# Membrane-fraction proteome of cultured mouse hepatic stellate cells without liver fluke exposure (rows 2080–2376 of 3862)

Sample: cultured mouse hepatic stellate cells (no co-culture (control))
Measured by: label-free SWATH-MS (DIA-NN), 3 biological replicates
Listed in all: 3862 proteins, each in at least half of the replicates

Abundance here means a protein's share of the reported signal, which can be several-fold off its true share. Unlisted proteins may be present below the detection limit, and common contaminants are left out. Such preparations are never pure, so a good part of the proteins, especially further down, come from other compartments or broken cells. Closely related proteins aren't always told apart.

Dimt1 (Dimethyladenosine transferase): 41 ppm, known location: nucleus and nucleoplasm; Hsd17b11 (Estradiol 17-beta-dehydrogenase 11): 41 ppm, known location: endoplasmic reticulum and lipid droplet; Dbnl (Drebrin-like protein): 41 ppm, known location: cytoplasm and cytoskeleton; Eif3j1/Eif3j2 (Eukaryotic translation initiation factor 3 subunit J-A): 41 ppm, known location: cytoplasm; B4galt5 (Beta-1,4-galactosyltransferase 5): 41 ppm, known location: Golgi; Chaf1b (Chromatin assembly factor 1 subunit B): 41 ppm, known location: nucleus and cytoplasm; Trmt10c (tRNA methyltransferase 10 homolog C): 41 ppm, known location: mitochondrion; Dnm3 (Dynamin-3): 40 ppm, known location: cytoplasm and cytoskeleton; Cers6 (Ceramide synthase 6): 40 ppm, known location: endoplasmic reticulum; Top2a (DNA topoisomerase 2-alpha): 40 ppm, known location: cytoplasm and nucleus; Rab3d (Ras-related protein Rab-3D): 40 ppm, known location: cell membrane.
Tmem176b (Transmembrane protein 176B): 40 ppm, known location: nucleus; Adsl (Adenylosuccinate lyase): 40 ppm; Rabac1 (Prenylated Rab acceptor protein 1): 40 ppm, known location: cell membrane and cytoplasm; Snrnp27 (U4/U6.U5 small nuclear ribonucleoprotein 27 kDa protein): 40 ppm, known location: nucleus; Rpa2 (Replication protein A 32 kDa subunit): 40 ppm, known location: nucleus and pml body; Pbdc1 (Protein PBDC1): 40 ppm; Akr1b1 (Aldo-keto reductase family 1 member B1): 40 ppm, known location: cytoplasm; Cpe (Carboxypeptidase E): 40 ppm, known location: cytoplasmic vesicle and secretory vesicle; Nup88 (Nuclear pore complex protein Nup88): 40 ppm, known location: nucleus and nuclear pore complex; Ece1 (Endothelin-converting enzyme 1): 40 ppm, known location: cell membrane; Mbnl2/Mbnl1 (Muscleblind-like protein 2): 40 ppm, known location: nucleus and cytoplasm.
Rcc2 (Protein RCC2): 40 ppm, known location: nucleus and nucleolus; Acat2 (Acetyl-CoA acetyltransferase, cytosolic): 40 ppm, known location: cytoplasm and cytosol; Exosc8 (Exosome complex component RRP43): 40 ppm, known location: cytoplasm and nucleus; Nudt7 (Peroxisomal coenzyme A diphosphatase NUDT7): 40 ppm, known location: peroxisome; Strip1 (Striatin-interacting protein 1): 40 ppm, known location: cytoplasm; Pola1 (DNA polymerase alpha catalytic subunit): 40 ppm, known location: nucleus and cytoplasm; Tmem65 (Transmembrane protein 65): 40 ppm, known location: cell membrane and mitochondrion; Mavs (Mitochondrial antiviral-signaling protein): 40 ppm, known location: mitochondrion and peroxisome; Sart3 (Spliceosome associated factor 3, U4/U6 recycling protein): 40 ppm, known location: nucleus and nucleoplasm; Nol9 (Polynucleotide 5'-hydroxyl-kinase NOL9): 40 ppm, known location: nucleus and nucleolus; Cox17 (Cytochrome c oxidase copper chaperone): 40 ppm, known location: mitochondrion and cytoplasm.
Crnkl1 (Crooked neck-like protein 1): 40 ppm, known location: nucleus; Eif4e (Eukaryotic translation initiation factor 4E): 40 ppm, known location: cytoplasm and p-body; Clcn7 (H(+)/Cl(-) exchange transporter 7): 39 ppm, known location: lysosome; Tars1 (Threonine--tRNA ligase 1, cytoplasmic): 39 ppm, known location: cytoplasm; transcript=augustus_masked-scaffold10x_269_pilon-processed-gene-0.22-mRNA-1: 39 ppm; Upk3b (Uroplakin-3b): 39 ppm, known location: cell membrane; Noc3l (Nucleolar complex protein 3 homolog): 39 ppm, known location: nucleus and nucleolus; Micu1 (Calcium uptake protein 1, mitochondrial): 39 ppm, known location: mitochondrion; Cndp2 (Cytosolic non-specific dipeptidase): 39 ppm, known location: cytoplasm; Bphl (Serine hydrolase BPHL): 39 ppm, known location: mitochondrion; Upk1b (Uroplakin-1b): 39 ppm, known location: membrane.
Micos13 (MICOS complex subunit MIC13): 39 ppm, known location: mitochondrion; Yars1 (Tyrosine--tRNA ligase, cytoplasmic): 39 ppm, known location: cytoplasm and nucleus; Kif1a (Kinesin-like protein KIF1A): 39 ppm, known location: cytoplasm and cytoskeleton; Tmem160 (Transmembrane protein 160): 39 ppm, known location: mitochondrion; Acsl3 (Fatty acid CoA ligase Acsl3): 39 ppm, known location: mitochondrion and peroxisome; Ak1 (Adenylate kinase isoenzyme 1): 39 ppm, known location: cytoplasm; Ptp4a1 (Protein tyrosine phosphatase type IVA 1): 39 ppm, known location: cell membrane and early endosome; Polr1a (DNA-directed RNA polymerase I subunit RPA1): 39 ppm, known location: nucleus and nucleolus; Add3 (Gamma-adducin): 39 ppm, known location: cytoplasm and cytoskeleton; Sh3kbp1 (SH3 domain-containing kinase-binding protein 1): 39 ppm, known location: cytoplasm and cytoskeleton; Tfb1m (Dimethyladenosine transferase 1, mitochondrial): 39 ppm, known location: mitochondrion.
Bud31 (Protein BUD31 homolog): 39 ppm, known location: nucleus; Fam114a1 (Protein Noxp20): 39 ppm, known location: cytoplasm; Ppp1r9b (Neurabin-2): 39 ppm, known location: cytoplasm and cytoskeleton; Sf3b4 (Splicing factor 3B subunit 4): 39 ppm, known location: nucleus; Decr2 (Peroxisomal 2,4-dienoyl-CoA reductase [(3E)-enoyl-CoA-producing]): 39 ppm, known location: peroxisome; Erc1 (ELKS/Rab6-interacting/CAST family member 1): 39 ppm, known location: cytoplasm and cytoskeleton; Mrps14 (Small ribosomal subunit protein uS14m): 38 ppm, known location: mitochondrion; Hnrnph3 (Heterogeneous nuclear ribonucleoprotein H3): 38 ppm; Ufd1 (Ubiquitin recognition factor in ER-associated degradation protein 1): 38 ppm, known location: nucleus and cytoplasm; Opa3 (Optic atrophy 3 protein homolog): 38 ppm, known location: mitochondrion; Cfdp1 (Craniofacial development protein 1): 38 ppm, known location: chromosome and centromere.
Cdkn2aip (CDKN2A-interacting protein): 38 ppm, known location: nucleus and nucleoplasm; Gnl2 (Nucleolar GTP-binding protein 2): 38 ppm, known location: nucleus and nucleolus; Tax1bp1 (Tax1-binding protein 1 homolog): 38 ppm, known location: cytoplasm and mitochondrion; Ano10 (Anoctamin-10): 38 ppm, known location: cell membrane; Anp32b (Acidic leucine-rich nuclear phosphoprotein 32 family member B): 38 ppm, known location: nucleus; Akr7a2 (Aflatoxin B1 aldehyde reductase member 2): 38 ppm, known location: mitochondrion and Golgi; Chaf1a (Chromatin assembly factor 1 subunit A): 38 ppm, known location: nucleus; Mipep (Mitochondrial intermediate peptidase): 38 ppm, known location: mitochondrion; Atrx (Transcriptional regulator ATRX): 38 ppm, known location: nucleus and chromosome; Clic4 (Chloride intracellular channel protein 4): 38 ppm, known location: cytoplasm and cytoskeleton; Drg1 (Developmentally-regulated GTP-binding protein 1): 38 ppm, known location: nucleus and cytoplasm.
D17h6s53e (Uncharacterized protein C6orf47 homolog): 38 ppm; Ppil1 (Peptidyl-prolyl cis-trans isomerase-like 1): 38 ppm, known location: nucleus; Commd3 (COMM domain-containing protein 3): 38 ppm, known location: cytoplasm and nucleus; Smarcc1/Smarcc2 (SWI/SNF complex subunit SMARCC1): 38 ppm, known location: nucleus and cytoplasm; Myg1 (MYG1 exonuclease): 38 ppm, known location: nucleus and nucleoplasm; Slmap (Sarcolemmal membrane-associated protein): 37 ppm, known location: cell membrane and sarcolemma; Pdp1 ([Pyruvate dehydrogenase [acetyl-transferring]]-phosphatase 1, mitochondrial): 37 ppm, known location: mitochondrion; Stx17 (Syntaxin-17): 37 ppm, known location: endoplasmic reticulum and smooth endoplasmic reticulum membrane; Sgta (Small glutamine-rich tetratricopeptide repeat-containing protein alpha): 37 ppm, known location: cytoplasm and nucleus; Fahd1 (Oxaloacetate tautomerase FAHD1, mitochondrial): 37 ppm, known location: mitochondrion and cytoplasm; Tbcc (Tubulin-specific chaperone C): 37 ppm, known location: cytoplasm.
Mccc2 (Methylcrotonoyl-CoA carboxylase beta chain, mitochondrial): 37 ppm, known location: mitochondrion; Gtf2i (General transcription factor II-I): 37 ppm, known location: cytoplasm and nucleus; Hcfc1 (Host cell factor 1): 37 ppm, known location: nucleus and cytoplasm; Ubac2 (Ubiquitin-associated domain-containing protein 2): 37 ppm, known location: endoplasmic reticulum; Mcl1 (Induced myeloid leukemia cell differentiation protein Mcl-1 homolog): 37 ppm, known location: membrane and cytoplasm; Rbm42 (RNA-binding protein 42): 37 ppm, known location: nucleus and cytoplasm; Kifc1 (Kinesin-like protein KIFC1): 37 ppm, known location: nucleus and cytoplasm; Ndufab1 (Acyl carrier protein, mitochondrial): 37 ppm, seen in 2 of 3, known location: mitochondrion; Add1 (Alpha-adducin): 37 ppm, known location: cytoplasm and cytoskeleton; Slco2a1 (Solute carrier organic anion transporter family member 2A1): 37 ppm, known location: cell membrane and basal cell membrane; Cops8 (COP9 signalosome complex subunit 8): 37 ppm, known location: cytoplasm and nucleus.
Anp32a (Acidic leucine-rich nuclear phosphoprotein 32 family member A): 37 ppm, known location: nucleus and cytoplasm; Tom1 (Target of Myb1 membrane trafficking protein): 37 ppm, known location: cytoplasm and endosome membrane; Ylpm1 (YLP motif-containing protein 1): 37 ppm, known location: nucleus; Exosc9 (Exosome complex component RRP45): 37 ppm, known location: cytoplasm and nucleus; Zc3h14 (Zinc finger CCCH domain-containing protein 14): 37 ppm, known location: nucleus; Lsm2 (U6 snRNA-associated Sm-like protein LSm2): 37 ppm, known location: nucleus; Cdk2 (Cyclin-dependent kinase 2): 37 ppm, known location: cytoplasm and cytoskeleton; Cdv3 (Protein CDV3): 37 ppm, known location: cytoplasm; Vps4a (Vacuolar protein sorting-associated protein 4A): 37 ppm, known location: late endosome membrane and midbody; Cops2 (COP9 signalosome complex subunit 2): 36 ppm, known location: cytoplasm and nucleus; Pals2 (Protein PALS2): 36 ppm, known location: membrane.
Cmpk1 (UMP-CMP kinase): 36 ppm, known location: nucleus and cytoplasm; Mamdc2 (MAM domain-containing protein 2): 36 ppm, known location: secreted and extracellular space; Ptma (Prothymosin alpha): 36 ppm, known location: nucleus; Marchf5 (E3 ubiquitin-protein ligase MARCHF5): 36 ppm, known location: mitochondrion and endoplasmic reticulum; Ndufs5 (NADH dehydrogenase [ubiquinone] iron-sulfur protein 5): 36 ppm, known location: mitochondrion; Dynll1/Dynll2 (Dynein light chain 1, cytoplasmic): 36 ppm, known location: cytoplasm and cytoskeleton; Sympk (Symplekin): 36 ppm, known location: cytoplasm and cytoskeleton; Gosr1 (Golgi SNAP receptor complex member 1): 36 ppm, known location: Golgi; Ddx10 (Probable ATP-dependent RNA helicase DDX10): 36 ppm, known location: cytoplasm and nucleus; Dhx33 (ATP-dependent RNA helicase DHX33): 36 ppm, known location: nucleus and nucleolus; Pbxip1 (Pre-B-cell leukemia transcription factor-interacting protein 1): 36 ppm, known location: cytoplasm and cytoskeleton.
Ints4 (Integrator complex subunit 4): 36 ppm, known location: nucleus and cytoplasm; Tollip (Toll-interacting protein): 36 ppm, known location: cytoplasm and endosome; Ints2 (Integrator complex subunit 2): 36 ppm, known location: nucleus and cytoplasm; Utp4 (U3 small nucleolar RNA-associated protein 4 homolog): 36 ppm, known location: nucleus and nucleolus; Fndc3b (Fibronectin type III domain-containing protein 3B): 36 ppm, known location: membrane; Tex10 (Testis-expressed protein 10): 36 ppm, known location: nucleus and nucleolus; Stx6 (Syntaxin-6): 36 ppm, known location: Golgi and recycling endosome membrane; Ints9 (Integrator complex subunit 9): 36 ppm, known location: nucleus and cytoplasm; Rfc2 (Replication factor C subunit 2): 36 ppm, known location: nucleus; Cdh3 (Cadherin-3): 36 ppm, known location: cell membrane; Pdp2 ([Pyruvate dehydrogenase [acetyl-transferring]]-phosphatase 2, mitochondrial): 36 ppm, known location: mitochondrion.
Ctps1 (CTP synthase 1): 36 ppm, known location: cytoplasm and cytosol; Sco1 (Protein SCO1 homolog, mitochondrial): 36 ppm, known location: mitochondrion; Glb1 (Beta-galactosidase): 36 ppm, known location: lysosome; Flrt2 (Leucine-rich repeat transmembrane protein FLRT2): 36 ppm, known location: cell membrane and endoplasmic reticulum; Prpsap1 (Phosphoribosyl pyrophosphate synthase-associated protein 1): 36 ppm; Nsun2 (RNA cytosine C(5)-methyltransferase NSUN2): 36 ppm, known location: nucleus and nucleolus; Ccnk (Cyclin-K): 36 ppm, known location: nucleus; Ugp2 (UTP--glucose-1-phosphate uridylyltransferase): 36 ppm, known location: cytoplasm; Aebp1 (Adipocyte enhancer-binding protein 1): 35 ppm, known location: secreted and cytoplasm; Edc3 (Enhancer of mRNA-decapping protein 3): 35 ppm, known location: cytoplasm and p-body; Hs6st2 (Heparan-sulfate 6-O-sulfotransferase 2): 35 ppm, known location: membrane.
Vma22 (Vacuolar ATPase assembly protein VMA22): 35 ppm, known location: endosome and lysosome; Wls (Protein wntless homolog): 35 ppm, known location: Golgi and cytoplasmic vesicle membrane; Sirpa (Tyrosine-protein phosphatase non-receptor type substrate 1): 35 ppm, known location: membrane; Prps1l1 (ribose-phosphate diphosphokinase): 35 ppm; Sppl2a (Signal peptide peptidase-like 2A): 35 ppm, known location: late endosome membrane and lysosome; Stmn1 (Stathmin): 35 ppm, known location: cytoplasm and cytoskeleton; Thoc5 (THO complex subunit 5 homolog): 35 ppm, known location: nucleus and cytoplasm; Pcmt1 (Protein-L-isoaspartate(D-aspartate) O-methyltransferase): 35 ppm, known location: cytoplasm and cytosol; Itpr3 (Inositol 1,4,5-trisphosphate-gated calcium channel ITPR3): 35 ppm, known location: endoplasmic reticulum and cytoplasmic vesicle; Abcg2 (Broad substrate specificity ATP-binding cassette transporter ABCG2): 35 ppm, known location: cell membrane and apical cell membrane; Adk (Adenosine kinase): 35 ppm, known location: nucleus and cytoplasm.
Polr1b (DNA-directed RNA polymerase I subunit RPA2): 35 ppm, known location: nucleus and nucleolus; Psmd9 (26S proteasome non-ATPase regulatory subunit 9): 35 ppm; Ivns1abp (Influenza virus NS1A-binding protein homolog): 35 ppm, known location: cytoplasm and cytoskeleton; Tnpo3 (Transportin-3): 35 ppm, known location: nucleus and cytoplasm; Eps15l1 (Epidermal growth factor receptor substrate 15-like 1): 35 ppm, known location: cell membrane and nucleus; Peg3 (Paternally-expressed gene 3 protein): 35 ppm, known location: nucleus and cytoplasm; Supt16h (FACT complex subunit SPT16): 35 ppm, known location: nucleus and chromosome; Pisd (Phosphatidylserine decarboxylase proenzyme, mitochondrial): 35 ppm, known location: mitochondrion and cytoplasm; Gemin5 (Gem-associated protein 5): 35 ppm, known location: nucleus and nucleoplasm; Larp7 (La-related protein 7): 35 ppm, known location: nucleus and nucleoplasm; Tbl2 (Transducin beta-like protein 2): 35 ppm.
Nqo1 (NAD(P)H dehydrogenase [quinone] 1): 35 ppm, known location: cytoplasm and cytosol; Wbp11 (WW domain-binding protein 11): 35 ppm, known location: nucleus and cytoplasm; Unc5b (Netrin receptor UNC5B): 35 ppm, known location: cell membrane and membrane raft; Armcx3 (Armadillo repeat-containing X-linked protein 3): 35 ppm, known location: mitochondrion and cytoplasm; Ddx19a (ATP-dependent RNA helicase DDX19A): 35 ppm, known location: cytoplasm and nucleus; Nt5c3a (Cytosolic 5'-nucleotidase 3A): 35 ppm, known location: cytoplasm; Mat2a (S-adenosylmethionine synthase isoform type-2): 34 ppm; Ctdsp1 (Carboxy-terminal domain RNA polymerase II polypeptide A small phosphatase 1): 34 ppm, known location: nucleus; Snx5 (Sorting nexin-5): 34 ppm, known location: endosome and early endosome; Sil1 (Nucleotide exchange factor SIL1): 34 ppm, known location: endoplasmic reticulum; Pdf (Peptide deformylase, mitochondrial): 34 ppm, known location: mitochondrion.
Tmem214 (Transmembrane protein 214): 34 ppm, known location: endoplasmic reticulum; Enpp5 (Ectonucleotide pyrophosphatase/phosphodiesterase family member 5): 34 ppm, known location: secreted and membrane; Snx4 (Sorting nexin-4): 34 ppm, known location: early endosome and early endosome membrane; Tmem106b (Transmembrane protein 106B): 34 ppm, known location: late endosome membrane and lysosome; Acsl4 (Long-chain-fatty-acid--CoA ligase 4): 34 ppm, known location: mitochondrion and peroxisome; Gja1 (Gap junction alpha-1 protein): 34 ppm, known location: cell membrane and cell junction; Supt6h (Transcription elongation factor SPT6): 34 ppm, known location: nucleus; Slc44a1 (Choline transporter-like protein 1): 34 ppm, known location: cell membrane and mitochondrion; Baiap2 (BAR/IMD domain-containing adapter protein 2): 34 ppm, known location: cytoplasm and membrane; Numa1 (Nuclear mitotic apparatus protein 1): 34 ppm, known location: nucleus and nucleoplasm; Acsl1 (Long-chain-fatty-acid--CoA ligase 1): 34 ppm, known location: mitochondrion and peroxisome.
Nasp (Nuclear autoantigenic sperm protein): 34 ppm, known location: cytoplasm and nucleus; Otub1 (Ubiquitin thioesterase OTUB1): 34 ppm, known location: cytoplasm; Thbd (Thrombomodulin): 34 ppm, known location: membrane; Mapre1 (Microtubule-associated protein RP/EB family member 1): 34 ppm, known location: cytoplasm and cytoskeleton; Smc1a (Structural maintenance of chromosomes protein 1A): 34 ppm, known location: nucleus and chromosome; Cpt1a (Carnitine O-palmitoyltransferase 1, liver isoform): 34 ppm, known location: mitochondrion; Rae1 (mRNA export factor): 34 ppm, known location: cytoplasm and nucleus; Sec24b (SEC24 homolog B, COPII coat complex component): 34 ppm; Kpna4 (Importin subunit alpha-3): 34 ppm, known location: cytoplasm and nucleus; Tsg101 (Tumor susceptibility gene 101 protein): 34 ppm, known location: cytoplasm and early endosome membrane; Akr1a1 (Aldo-keto reductase family 1 member A1): 34 ppm, known location: cytoplasm and cytosol.
Dcaf7 (DDB1- and CUL4-associated factor 7): 34 ppm, known location: cytoplasm and nucleus; Sel1l (Protein sel-1 homolog 1): 34 ppm, known location: endoplasmic reticulum; Necap2 (Adaptin ear-binding coat-associated protein 2): 33 ppm, known location: cytoplasmic vesicle and clathrin-coated vesicle membrane; Scaf8 (SR-related and CTD-associated factor 8): 33 ppm, known location: nucleus; Ppwd1 (Peptidylprolyl isomerase domain and WD repeat-containing protein 1): 33 ppm, known location: nucleus; Pla2g15 (Lysosomal phospholipase A and acyltransferase): 33 ppm, known location: secreted and lysosome; Cnbp (CCHC-type zinc finger nucleic acid binding protein): 33 ppm, seen in 2 of 3, known location: nucleus and cytoplasm; Afg3l1 (Mitochondrial inner membrane m-AAA protease component AFG3L1): 33 ppm, known location: mitochondrion; Cops4 (COP9 signalosome complex subunit 4): 33 ppm, known location: cytoplasm and nucleus; Plekho2 (Pleckstrin homology domain-containing family O member 2): 33 ppm; Msrb3 (Methionine-R-sulfoxide reductase B3, mitochondrial): 33 ppm, known location: endoplasmic reticulum.
Lias (Lipoyl synthase, mitochondrial): 33 ppm, known location: mitochondrion; Dcaf13 (DDB1- and CUL4-associated factor 13): 33 ppm, known location: nucleus and nucleolus; Cav2 (Caveolin-2): 33 ppm, known location: nucleus and cytoplasm; Slc4a2 (Anion exchange protein 2): 33 ppm, known location: apical cell membrane and basolateral cell membrane; Mmgt1 (ER membrane protein complex subunit 5): 33 ppm, known location: endoplasmic reticulum and Golgi; Crot (Peroxisomal carnitine O-octanoyltransferase): 33 ppm, known location: peroxisome; Naa50 (N-alpha-acetyltransferase 50): 33 ppm, known location: cytoplasm and nucleus; Cox7a2l (Cytochrome c oxidase subunit 7A2-like, mitochondrial): 33 ppm, known location: mitochondrion; Itm2b (Integral membrane protein 2B): 33 ppm, known location: Golgi and cell membrane; Polr2a (DNA-directed RNA polymerase II subunit RPB1): 33 ppm, known location: nucleus and cytoplasm; Ints3 (Integrator complex subunit 3): 33 ppm, known location: nucleus and cytoplasm.
Nemp1 (Nuclear envelope integral membrane protein 1): 33 ppm, known location: nucleus; Ddx24 (ATP-dependent RNA helicase DDX24): 33 ppm, known location: cytoplasm and nucleus; Gfm2 (Ribosome-releasing factor 2, mitochondrial): 33 ppm, known location: mitochondrion; Ostc (Oligosaccharyltransferase complex subunit OSTC): 33 ppm, known location: endoplasmic reticulum and membrane; Rbms1 (RNA-binding motif, single-stranded-interacting protein 1): 33 ppm, known location: nucleus; Dctn4 (Dynactin subunit 4): 33 ppm, known location: cytoplasm and cytoskeleton; Plgrkt (Plasminogen receptor (KT)): 33 ppm, known location: cell membrane; Mbnl1 (Muscleblind like splicing regulator 1): 33 ppm; Man1a2 (Mannosyl-oligosaccharide 1,2-alpha-mannosidase IB): 33 ppm, known location: Golgi; Pam16 (Mitochondrial import inner membrane translocase subunit TIM16): 33 ppm, known location: mitochondrion; Exosc4 (Exosome complex component RRP41): 33 ppm, known location: cytoplasm and nucleus.
Abcb10 (ATP-binding cassette sub-family B member 10, mitochondrial): 33 ppm, known location: mitochondrion; Rab33b (Ras-related protein Rab-33B): 33 ppm, known location: Golgi and preautophagosomal structure membrane; Llph (Protein LLP homolog): 33 ppm, known location: nucleus and nucleolus; Sec24c (SEC24 homolog C, COPII coat complex component): 33 ppm; Poglut1 (Protein O-glucosyltransferase 1): 33 ppm, known location: endoplasmic reticulum; Afdn (Afadin): 33 ppm, known location: cell junction and adherens junction; Kirrel1 (Kin of IRRE-like protein 1): 33 ppm, known location: cell membrane; Pik3c2a (Phosphatidylinositol 4-phosphate 3-kinase C2 domain-containing subunit alpha): 33 ppm, seen in 2 of 3, known location: cell membrane and cytoplasmic vesicle; Col4a5: 33 ppm; Trappc1 (Trafficking protein particle complex subunit 1): 33 ppm, known location: Golgi and endoplasmic reticulum; Keap1 (Kelch-like ECH-associated protein 1): 32 ppm, known location: cytoplasm and nucleus.
Cwc22 (Pre-mRNA-splicing factor CWC22 homolog): 32 ppm, known location: nucleus; Slc31a1 (High affinity copper uptake protein 1): 32 ppm, known location: cell membrane and early endosome membrane; Sugt1 (Protein SGT1 homolog): 32 ppm, known location: cytoplasm and nucleus; Prrc2a (Protein PRRC2A): 32 ppm, known location: cytoplasm and nucleus; Tmf1 (TATA element modulatory factor): 32 ppm, known location: cytoplasm and nucleus; Ddx28 (Probable ATP-dependent RNA helicase DDX28): 32 ppm, known location: nucleus and mitochondrion; Polr1e (DNA-directed RNA polymerase I subunit RPA49): 32 ppm, known location: nucleus and nucleolus; Map4 (Microtubule-associated protein 4): 32 ppm, known location: cytoplasm and cytoskeleton; Prrc2c (Protein PRRC2C): 32 ppm, known location: cytoplasm and stress granule; Yipf5 (Protein YIPF5): 32 ppm, known location: Golgi and cytoplasmic vesicle; Psmd5 (26S proteasome non-ATPase regulatory subunit 5): 32 ppm.
Bms1 (BMS1 homolog, ribosome assembly protein (Yeast)): 32 ppm; Hax1 (HCLS1-associated protein X-1): 32 ppm, known location: mitochondrion and endoplasmic reticulum; Vps25 (Vacuolar protein-sorting-associated protein 25): 32 ppm, known location: cytoplasm and endosome membrane; Grpel2 (GrpE protein homolog 2, mitochondrial): 32 ppm, known location: mitochondrion; Ppp1cc (Serine/threonine-protein phosphatase PP1-gamma catalytic subunit): 32 ppm, known location: cytoplasm and nucleus; App (Amyloid-beta precursor protein): 32 ppm, known location: cell membrane and membrane; Twf1 (Twinfilin-1): 32 ppm, known location: cytoplasm and cytoskeleton; Bles03 (UPF0696 protein C11orf68 homolog): 32 ppm; Gulp1 (PTB domain-containing engulfment adapter protein 1): 32 ppm, known location: cytoplasm; Kdelr3 (ER lumen protein-retaining receptor 3): 32 ppm, known location: endoplasmic reticulum and Golgi; Hs2st1 (Heparan sulfate 2-O-sulfotransferase 1): 32 ppm, known location: Golgi.
Ap3m1 (AP-3 complex subunit mu-1): 32 ppm, known location: Golgi and cytoplasmic vesicle membrane; Got1 (Aspartate aminotransferase, cytoplasmic): 32 ppm, known location: cytoplasm; Tgfbr3 (Transforming growth factor beta receptor type 3): 32 ppm, known location: cell membrane and secreted; Rheb (GTP-binding protein Rheb): 32 ppm, known location: endomembrane system and lysosome; Usp33 (Ubiquitin carboxyl-terminal hydrolase 33): 32 ppm, known location: cytoplasm and perinuclear region; Ipo9 (Importin-9): 32 ppm, known location: cytoplasm and nucleus; Fitm2 (Acyl-coenzyme A diphosphatase FITM2): 32 ppm, seen in 2 of 3, known location: endoplasmic reticulum; Rab24 (Ras-related protein Rab-24): 32 ppm, known location: cytoplasm and cytosol; Ugt1a6 (UDP-glucuronosyltransferase 1A6): 32 ppm, known location: microsome and endoplasmic reticulum; Ythdc1 (YTH domain-containing protein 1): 32 ppm, known location: nucleus; transcript=maker-scaffold10x_973_pilon-snap-gene-0.76-mRNA-1: 31 ppm.
Pfas (Phosphoribosylformylglycinamidine synthase): 31 ppm, known location: cytoplasm; Mob1b/Mob1a (MOB kinase activator 1B): 31 ppm, known location: cytoplasm and nucleus; Cd47 (Leukocyte surface antigen CD47): 31 ppm, known location: cell membrane; Auh (Methylglutaconyl-CoA hydratase, mitochondrial): 31 ppm, known location: mitochondrion; Cyrib (CYFIP-related Rac1 interactor B): 31 ppm, known location: membrane and mitochondrion; Stx5 (Syntaxin-5): 31 ppm, known location: endoplasmic reticulum and Golgi; Ascc2 (Activating signal cointegrator 1 complex subunit 2): 31 ppm, known location: nucleus; Ermp1 (Endoplasmic reticulum metallopeptidase 1): 31 ppm, known location: endoplasmic reticulum; Trip12 (E3 ubiquitin-protein ligase TRIP12): 31 ppm, known location: nucleus and nucleoplasm; Fut11 (GDP-fucose protein O-fucosyltransferase 4): 31 ppm, known location: endoplasmic reticulum; Reep4 (Receptor expression-enhancing protein 4): 31 ppm, known location: endoplasmic reticulum.
Yap1 (Transcriptional coactivator YAP1): 31 ppm, known location: cytoplasm and nucleus; Cstf2t (Cleavage stimulation factor subunit 2 tau variant): 31 ppm, known location: nucleus; Kpna6 (Importin subunit alpha-7): 31 ppm, known location: cytoplasm; Exosc1 (Exosome complex component CSL4): 31 ppm, known location: nucleus and nucleolus; Wdr75 (WD repeat-containing protein 75): 31 ppm, known location: nucleus and nucleolus; Utp15 (U3 small nucleolar RNA-associated protein 15 homolog): 31 ppm, known location: nucleus and nucleolus; Sec24a (Protein transport protein Sec24A): 31 ppm, known location: cytoplasmic vesicle and copii-coated vesicle membrane; Pygb (Glycogen phosphorylase, brain form): 31 ppm; Creg1 (Protein CREG1): 31 ppm, known location: secreted; Dnajc5 (DnaJ homolog subfamily C member 5): 31 ppm, known location: cytoplasm and cytosol; Efnb1 (Ephrin-B1): 31 ppm, known location: cell membrane and membrane raft.